## Pseudomonas putida PP_4460 (Transcriptional regulator, LysR family) [Q88EK2]

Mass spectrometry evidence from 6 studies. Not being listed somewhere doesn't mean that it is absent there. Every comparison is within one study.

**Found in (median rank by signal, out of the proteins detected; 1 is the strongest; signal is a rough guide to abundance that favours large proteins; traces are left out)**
- cultured cells | rank 1300 of 2100 (4 studies, 1100 to 1400)

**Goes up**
- acetate vs glucose as carbon source [Pseudomonas putida KT2440 wild-type strain cultures]: 5.8× (n=3)
- CRISPRi PP_0812+PP_0813+PP_1317 vs control strain [Pseudomonas putida KT2440 CRISPRi strains engineered for isoprenol production]: 2.7× (n=3)